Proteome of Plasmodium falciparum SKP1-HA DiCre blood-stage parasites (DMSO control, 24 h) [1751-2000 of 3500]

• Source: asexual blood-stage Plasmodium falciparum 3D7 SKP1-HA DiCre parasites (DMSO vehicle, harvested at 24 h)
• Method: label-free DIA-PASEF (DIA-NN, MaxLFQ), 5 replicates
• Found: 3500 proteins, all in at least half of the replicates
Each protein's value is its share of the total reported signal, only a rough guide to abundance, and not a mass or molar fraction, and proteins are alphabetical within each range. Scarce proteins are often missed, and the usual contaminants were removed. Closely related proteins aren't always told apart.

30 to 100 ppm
• ABC transporter ATM1 (ABCB6) [Q8IDH9]
• Flap endonuclease 1 (FEN1) [Q7K734]
• U6 snRNA-associated Sm-like protein LSm8 (LSM8) [C0H4Y9]
• Uncharacterized protein MAL13P1.304 (MAL13P1.304) [Q8ID94]
• Metacaspase-2 (MCA2) [Q8IL84]
• Uncharacterized protein PF13_0277 (PF13_0277) [Q8IDG7]
• Uncharacterized protein (PF3D7_0105600) [Q8I285]
• Double-strand break repair protein MRE11 (PF3D7_0107800) [A0A143ZUM0]
• Mitochondrial carrier protein, putative (PF3D7_0108800) [Q8I254]
• Photosensitized INA-labeled protein PHIL1 (PF3D7_0109000) [Q8I253]
• General transcription factor TFIIB (PF3D7_0110800) [Q8I237]
• Uncharacterized protein (PF3D7_0111400) [B9ZSI9]
• PCI domain-containing protein, putative (PF3D7_0205400) [O96149]
• Serine repeat antigen 7 (PF3D7_0207400) [O96163]
• Exosome complex component MTR3, putative (PF3D7_0209200) [O96177]
• Uncharacterized protein PF3D7_0210200 (PF3D7_0210200) [O96185]
• RTR1 domain-containing protein, putative (PF3D7_0213900) [O96219]
• Acyl-CoA synthetase (PF3D7_0215300) [O96232]
• CID domain-containing protein (PF3D7_0215500) [O96234]
• Patatin-like phospholipase, putative (PF3D7_0218600) [O96266]
• DnaJ protein, putative (PF3D7_0220100) [O96276]
• Cytoadherence linked asexual protein 2 (PF3D7_0220800) [O96279]
• Uncharacterized protein (PF3D7_0221200) [Q8I652]
• Uncharacterized protein (PF3D7_0301600) [C0H468]
• Uncharacterized protein (PF3D7_0307700) [O97255]
• DNA polymerase delta small subunit, putative (PF3D7_0308000) [O77321]
• YTH domain-containing protein, putative (PF3D7_0309800) [O77335]
• Trafficking protein particle complex subunit (PF3D7_0310700) [O77358]
• Pre-mRNA splicing factor, putative (PF3D7_0311100) [O77355]
• ATP synthase F0 subunit d-like protein, putative (PF3D7_0311800) [O77349]
• Uncharacterized protein (PF3D7_0313000) [O77363]
• Ubiquitin-protein ligase, putative (PF3D7_0313100) [O77341]
• Zinc finger protein, putative (PF3D7_0315800) [O97273]
• CPSF (Cleavage and polyadenylation specific factor), subunit A, putative (PF3D7_0317700) [O77380]
• RNA-binding protein, putative (PF3D7_0319500) [O97318]
• Peptidase, putative (PF3D7_0321500) [O97289]
• ATP-dependent RNA helicase (PF3D7_0405000) [Q8I1X9]
• Uncharacterized protein (PF3D7_0405500) [Q8I1X4]
• histidinol-phosphate transaminase (PF3D7_0405700) [Q8I1X1]
• Apical sushi protein (PF3D7_0405900) [Q8I1W9]
• DNA polymerase (PF3D7_0411900) [Q9U0H1]
• RNA-binding protein NOB1, putative (PF3D7_0418700) [Q8I1Q0]
• Oocyst capsule protein (PF3D7_0419400) [Q8I1P3]
• Apical merozoite protein (PF3D7_0419700) [Q8I1P1]
• AP complex subunit sigma (PF3D7_0423100) [Q8IFN5]
• Heat shock protein 40, type II (PF3D7_0501100.2) [A0A143ZY16]
• Mitochondrial import inner membrane translocase subunit (PF3D7_0502900) [Q8I472]
• 4-diphosphocytidyl-2-C-methyl-D-erythritol kinase, putative (PF3D7_0503100) [Q8I470]
• RNA helicase (PF3D7_0504400) [Q8I457]
• PPPDE domain-containing protein (PF3D7_0504900) [C0H4C5]
• 1-phosphatidylinositol 4-kinase (PF3D7_0509800) [Q8I406]
• Stearoyl-CoA desaturase (PF3D7_0511200) [Q8I0W9]
• NOSIP domain-containing protein, putative (PF3D7_0518000) [C0H4E6]
• Uncharacterized protein (PF3D7_0519900) [Q8I3R1]
• Protein phosphatase PPM9, putative (PF3D7_0520100) [C0H4F2]
• 18S rRNA (Guanine-N(7))-methyltransferase, putative (PF3D7_0522300) [C0H4F7]
• Ubiquitin fusion degradation protein 1, putative (PF3D7_0524800) [Q8I3L7]
• tRNA 4-demethylwyosine synthase (AdoMet-dependent) (PF3D7_0524900) [Q8I3L6]
• RING zinc finger protein, putative (PF3D7_0529900) [Q8I3G9]
• XAP-5 DNA binding protein, putative (PF3D7_0530600) [Q8I3G2]
• Uncharacterized protein (PF3D7_0531400) [Q8I3F4]
• Elongation factor G (PF3D7_0602400) [C6KSM4]
• SAC3 domain-containing protein, putative (PF3D7_0602600) [C6KSM6]
• Uncharacterized protein (PF3D7_0606000) [C6KSQ8]
• Mitochondrial cardiolipin synthase, putative (PF3D7_0609400) [C6KSU1]
• Uncharacterized protein (PF3D7_0609700) [C6KSU4]
• Uncharacterized protein (PF3D7_0616900) [C6KT10]
• Uncharacterized protein (PF3D7_0619200) [C6KT32]
• Branchpoint-bridging protein (PF3D7_0623600) [C6KT72]
• RING-type E3 ubiquitin transferase (PF3D7_0627300) [C6KTA9]
• Phospholipase, putative (PF3D7_0629300) [C6KTC8]
• DNA-directed DNA polymerase (PF3D7_0630300) [C6KTD8]
• Deubiquitinating enzyme MINDY-3/4 conserved domain-containing protein (PF3D7_0630600) [C6KTE1]
• Uncharacterized protein (PF3D7_0704300) [A0A143ZVW7]
• mRNA (guanine-N(7))-methyltransferase (PF3D7_0705000) [Q8IC20]
• Uncharacterized protein (PF3D7_0707200) [C0H4L9]
• DNA-directed RNA polymerases I, II, and III subunit RPABC5 (PF3D7_0708100) [Q8IC08]
• Protein transport protein USE1, putative (PF3D7_0710800) [Q8IBY2]
• Uncharacterized protein (PF3D7_0711300) [Q8IBX7]
• Drug/metabolite transporter DMT1, putative (PF3D7_0715800) [Q8IBU2]
• Amine oxidase domain-containing protein (PF3D7_0716500) [C0H4M9]
• Trs120/TRAPPC9 first Ig-like domain-containing protein (PF3D7_0719900) [Q8IBQ3]
• P53 and DNA damage-regulated protein 1 (PF3D7_0720200) [Q8IBQ0]
• Uncharacterized protein (PF3D7_0720500) [C0H4N9]
• tRNA(His) guanylyltransferase (PF3D7_0723000) [Q8IBM3]
• Type 2A phosphatase-associated protein 42, putative (PF3D7_0724200) [Q8IBL0]
• 3'-5' exonuclease domain-containing protein (PF3D7_0727900) [Q8IBH8]
• Signal recognition particle subunit SRP9 (PF3D7_0729000) [C0H4Q0]
• Adenylyl cyclase beta (PF3D7_0802600) [C0H4R1]
• RAVE complex protein Rav1 C-terminal domain-containing protein (PF3D7_0804500) [A0A143ZZV5]
• DnaJ protein, putative (PF3D7_0806500) [Q8IAQ5]
• Ubiquitin regulatory protein, putative (PF3D7_0808300) [Q8IAS1]
• PUB domain-containing protein, putative (PF3D7_0813500) [Q8IAX1]
• Uncharacterized protein (PF3D7_0815500) [Q8IAZ2]
• Cleavage and polyadenylation specificity factor subunit 2 (PF3D7_0819000) [Q8IB25]
• Uncharacterized protein (PF3D7_0824200) [C0H4X4]
• GPI-anchored micronemal antigen (PF3D7_0828800) [Q8IBB9]
• CCAAT-box DNA binding protein subunit B (PF3D7_0829000) [Q8IBC1]
• Plasmodium RESA N-terminal domain-containing protein (PF3D7_0830600) [Q8IBD2]
• Uncharacterized protein (PF3D7_0903300) [C0H517]
• Vacuolar protein sorting-associated protein 46, putative (PF3D7_0906100) [Q8I388]
• Tubulin-specific chaperone, putative (PF3D7_0906910) [Q8I381]
• Prefoldin-like protein, putative (PF3D7_0907300) [Q8I378]
• Uncharacterized protein (PF3D7_0910300) [Q8I349]
• DNA primase large subunit (PF3D7_0910900) [C0H531]
• Uncharacterized protein (PF3D7_0911800) [Q8I334]
• NADH:ubiquinone reductase (non-electrogenic) (PF3D7_0915000) [Q8I302]
• Uncharacterized protein (PF3D7_0915900) [Q8I2Z3]
• Protein-lysine N-methyltransferase PF3D7_0916600 (PF3D7_0916600) [Q8I2Y6]
• Merozoite organizing protein (PF3D7_0917000) [Q8I2Y3]
• J domain-containing protein (PF3D7_0917500) [Q8I2X8]
• Chaperone, putative (PF3D7_0920100) [C0H546]
• Ubiquitin-conjugating enzyme E2, putative (PF3D7_0921000.1) [Q8I2U3]
• Uncharacterized protein (PF3D7_0924100) [Q8I2R6]
• Uncharacterized protein (PF3D7_0926200) [C0H562]
• Uncharacterized protein (PF3D7_0928200) [Q8I2M7]
• diacylglycerol kinase (ATP) (PF3D7_0930500) [Q8I2K9]
• Calcyclin-binding protein, putative (PF3D7_0933200) [C0H586]
• Vacuolar protein sorting-associated protein 33, putative (PF3D7_0935200) [Q8I2G8]
• Plasmodium RESA N-terminal domain-containing protein (PF3D7_1001000) [Q8IK27]
• Plasmodium RESA N-terminal domain-containing protein (PF3D7_1001700) [Q8IK19]
• WD repeat-containing protein, putative (PF3D7_1004200) [Q8IJZ5]
• U3 small nucleolar RNA-associated protein 25, putative (PF3D7_1005100) [Q8IJY7]
• PPPDE peptidase, putative (PF3D7_1006900) [Q8IJX2]
• BOS complex subunit TMEM147 (PF3D7_1007000) [Q8IJX1]
• Rho GTPase-activating protein, putative (PF3D7_1007200) [Q8IJX0]
• Uncharacterized protein (PF3D7_1013200) [Q8IJR3]
• Phosphoinositide phospholipase C (PF3D7_1013500) [Q8IJR0]
• DNA polymerase (PF3D7_1017000) [Q7KQL4]
• Golgi re-assembly stacking protein 1 (PF3D7_1017300.1) [C6S3C8]
• tRNA(Phe) 7-[(3-amino-3-carboxypropyl)-4-demethylwyosine(37)-N(4)]-methyltransferase (PF3D7_1018600) [Q8IJL6]
• ATP synthase-associated protein, putative (PF3D7_1024300) [Q8IJG2]
• RAP protein, putative (PF3D7_1024600) [Q8IJF8]
• Methyltransferase, putative (PF3D7_1028000) [Q8IJC4]
• GYF domain-containing protein (PF3D7_1031600) [Q8IJ89]
• Uncharacterized protein (PF3D7_1033300) [Q8IJ75]
• ADP-ribosylation factor-like protein 1 (PF3D7_1034700) [Q8IJ63]
• Glutamate-rich protein GLURP (PF3D7_1035300) [Q8IJ56]
• Phosphopantothenate--cysteine ligase, putative (PF3D7_1102400) [Q8IIX6]
• DNA replication ATP-dependent helicase/nuclease DNA2, putative (PF3D7_1106700) [Q8IIT6]
• C2 domain-containing protein (PF3D7_1110100) [A0A143ZYA8]
• WW domain-containing protein (PF3D7_1111200) [Q8IIQ0]
• Rhomboid-like protease (PF3D7_1114100.2) [A0A143ZYK6]
• Serine esterase, putative (PF3D7_1116100) [C6S3F2]
• Uncharacterized protein (PF3D7_1118000) [Q8III8]
• DUF1764 domain-containing protein (PF3D7_1119200) [A0A143ZYQ2]
• SANT domain-containing protein (PF3D7_1123000) [Q8IID3]
• BEACH domain-containing protein, putative (PF3D7_1124100) [Q8IIC2]
• Ubiquitin-like domain-containing protein (PF3D7_1125200) [A0A143ZYV5]
• TFIIS central domain-containing protein, putative (PF3D7_1127800) [Q8II85]
• Uncharacterized protein (PF3D7_1139800) [Q8IHW8]
• Uncharacterized protein (PF3D7_1140400) [Q8IHW1]
• PH domain-containing protein (PF3D7_1141300) [Q8IHV2]
• OTU domain-containing protein, putative (PF3D7_1141700) [Q8IHU8]
• ATP synthase-associated protein, putative (PF3D7_1142800) [Q8IHT7]
• Alpha/beta hydrolase, putative (PF3D7_1143000) [C6S3G2]
• Dynein heavy chain, putative (PF3D7_1202300) [A0A144A1B4]
• Major facilitator superfamily domain-containing protein, putative (PF3D7_1203400) [Q8I611]
• Uncharacterized protein (PF3D7_1207000) [Q8I5X5]
• ABC transporter B family member 7, putative (PF3D7_1209900) [Q8I5V0]
• Triose or hexose phosphate/phosphate translocator, putative (PF3D7_1218400) [Q8I5M4]
• WD repeat-containing protein, putative (PF3D7_1218900) [Q8I5L8]
• Uncharacterized protein (PF3D7_1222100) [Q8I5J2]
• Nucleus export protein BRR6, putative (PF3D7_1223200) [Q8I5I4]
• Citrate/oxoglutarate carrier protein, putative (PF3D7_1223800) [Q8I5H9]
• Elongation factor G, mitochondrial (PF3D7_1233000) [Q8I592]
• Sentrin-specific protease 1 (PF3D7_1233900) [Q8I583]
• Protein TOC75, putative (PF3D7_1234600) [Q8I576]
• H(+)-exporting diphosphatase (PF3D7_1235200) [Q8I570]
• Vesicle transport v-SNARE protein VTI1, putative (PF3D7_1236000) [Q8I563]
• Uncharacterized protein (PF3D7_1236400) [Q8I559]
• SUMO-activating enzyme subunit (PF3D7_1237000) [Q8I553]
• BTB/POZ domain-containing protein, putative (PF3D7_1238700) [A0A144A4I8]
• AP2 domain transcription factor, putative (PF3D7_1239200) [Q8I531]
• Vacuolar protein sorting-associated protein 16, putative (PF3D7_1239900) [Q8I524]
• Uncharacterized protein (PF3D7_1241500) [Q8I514]
• Ankyrin-repeat protein, putative (PF3D7_1245900) [Q8I4X3]
• Acyl-CoA synthetase (PF3D7_1253400) [Q8I0X2]
• Helicase ATP-binding domain-containing protein (PF3D7_1302500) [Q8IET9]
• Exosome complex component RRP40, putative (PF3D7_1307000) [Q8IEP5]
• FHA domain-containing protein, putative (PF3D7_1307800) [Q8IEN7]
• Uncharacterized protein (PF3D7_1310400) [Q8IEL1]
• Tetratricopeptide repeat protein, putative (PF3D7_1310800) [Q8IEK8]
• Maf-like protein, putative (PF3D7_1313700) [Q8IEH6]
• Uncharacterized protein (PF3D7_1314100) [Q8IEH3]
• Pinin/SDK/MemA domain-containing protein, putative (PF3D7_1314700) [Q8IEG8]
• Protein transport protein SEC20, putative (PF3D7_1316800) [A0A5K1K9E7]
• Uncharacterized protein (PF3D7_1319400) [A0A5K1K826]
• Uncharacterized protein (PF3D7_1321300) [Q8IEA1]
• Vesicle transport protein (PF3D7_1321800) [Q8IE98]
• WD repeat-containing protein, putative (PF3D7_1326100) [A0A5K1K8S8]
• Uncharacterized protein (PF3D7_1327300) [A0A5K1K8E0]
• DNA-directed RNA polymerase subunit (PF3D7_1329000) [Q8IE49]
• Uncharacterized protein (PF3D7_1329600) [A0A5K1K8T4]
• Trafficking protein particle complex subunit 2, putative (PF3D7_1332300) [Q8IE05]
• SAM-dependent RNA methyltransferase, putative (PF3D7_1332500) [Q8IE03]
• MSP7-like protein (PF3D7_1334800) [Q8IDY0]
• Uncharacterized protein (PF3D7_1338700) [A0A5K1K8M0]
• Oxidation resistance protein 1 (PF3D7_1344100) [C0H5G9]
• Uncharacterized protein (PF3D7_1345800) [A0A5K1K976]
• Uncharacterized protein (PF3D7_1349600) [A0A5K1K8Z5]
• Uncharacterized protein (PF3D7_1351200) [A0A5K1K9F9]
• Uncharacterized protein (PF3D7_1354900) [Q8IDF2]
• Uncharacterized protein (PF3D7_1356100) [Q8IDE1]
• E3 SUMO-protein ligase PIAS, putative (PF3D7_1360700) [A0A5K1K9G1]
• Uncharacterized protein (PF3D7_1362700) [C0H5K2]
• Exosome complex component RRP45, putative (PF3D7_1364500) [Q8ID62]
• Ubiquitin-activating enzyme (PF3D7_1365400) [Q8ID54]
• Uncharacterized protein (PF3D7_1365800) [A0A5K1K961]
• Glycosylphosphatidylinositol anchor attachment 1 protein, putative (PF3D7_1369000) [C0H5L4]
• Uncharacterized protein (PF3D7_1369400) [C0H5L6]
• U2 snRNP-associated SURP motif-containing protein, putative (PF3D7_1402700) [A0A144A0W9]
• FANCJ-like helicase, putative (PF3D7_1408400) [Q8IM12]
• Uncharacterized protein (PF3D7_1418200) [Q8ILR4]
• FHA domain-containing protein (PF3D7_1419000) [Q8ILR0]
• ATP-dependent RNA helicase (PF3D7_1419100) [Q8ILQ9]
• Cleavage and polyadenylation specificity factor subunit 4, putative (PF3D7_1419900) [Q8ILQ1]
• Splicing factor 3B subunit 4, putative (PF3D7_1420000) [Q8ILQ0]
• Vacuolar protein sorting-associated protein 3, putative (PF3D7_1423800) [Q8ILL4]
• Uncharacterized protein (PF3D7_1426800) [Q8ILJ6]
• Transcription initiation TFIID-like, putative (PF3D7_1428800.2) [A0A144A3A5]
• rRNA (Adenosine-2'-O-)-methyltransferase, putative (PF3D7_1429400) [Q8ILH0]
• Endoplasmic reticulum transmembrane protein (PF3D7_1429600) [Q8ILG8]
• RNA methyltransferase, putative (PF3D7_1432500) [Q8ILD7]
• protein-L-isoaspartate(D-aspartate) O-methyltransferase (PF3D7_1432700) [A0A144A3E6]
• Uncharacterized protein (PF3D7_1442400) [Q8IL47]
• Geranylgeranyl transferase type-2 subunit alpha (PF3D7_1442500) [Q8IL46]
• WD repeat-containing protein (PF3D7_1443400) [Q8IL37]
• Poly(A)-specific ribonuclease PARN, putative (PF3D7_1443500) [Q8IL36]
• Protein serine/threonine kinase-1 (PF3D7_1445400) [Q8IL19]
• CWF21 domain-containing protein (PF3D7_1450700) [Q8IKW9]
• Leucine-rich repeat protein (PF3D7_1452100) [Q8IKV5]
• Aminomethyltransferase, putative (PF3D7_1452200) [Q8IKV4]
• Uncharacterized protein (PF3D7_1453900) [Q8IKT9]
• RNA-binding protein, putative (PF3D7_1454000) [Q8IKT8]
• Protein PET117, putative (PF3D7_1458100) [Q8IKQ0]
• Uncharacterized protein (PF3D7_1458300) [Q8IKP8]
• Zinc finger protein, putative (PF3D7_1458600) [Q8IKP5]
• Uncharacterized protein (PF3D7_1460500) [Q8IKM7]
• Uncharacterized protein (PF3D7_1462100) [Q8IKL3]
• ATPase AAA-type core domain-containing protein (PF3D7_1462900) [Q8IKK6]
• YL1 nuclear protein, putative (PF3D7_1464000) [Q8IKJ7]
• Cytochrome c oxidase subunit ApiCOX25, putative (PF3D7_1465000) [Q8IKI8]
• Uncharacterized protein (PF3D7_1470300) [Q8IKD5]
• Pre-mRNA-splicing factor ISY1, putative (PF3D7_1472000) [Q8IKB8]
• Uncharacterized protein (PF3D7_1473500) [Q8IKA2]
• Gametocyte surface protein P230 (PFS230) [P68874]
• Q8IJM5
• Elongation factor Tu, apicoplast (tufA) [Q25820]
• Probable U3 small nucleolar RNA-associated protein 11 (UTP11) [Q8I4V5]